Chlorocebus sabaeus TRIR (Telomerase RNA component interacting RNase)

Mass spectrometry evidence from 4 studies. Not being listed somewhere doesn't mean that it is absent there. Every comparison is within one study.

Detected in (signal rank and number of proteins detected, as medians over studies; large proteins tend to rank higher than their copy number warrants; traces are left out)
* COS-7 cells: no. 1300 of 7900 (1 study)
* Vero E6 cells: no. 1400 of 5100 (2 studies, 600 to 2300)
* Vero E6 cells (Chlorocebus sabaeus with Severe acute respiratory syndrome coronavirus 2): no. 1600 of 4400 (3 studies, 660 to 2200)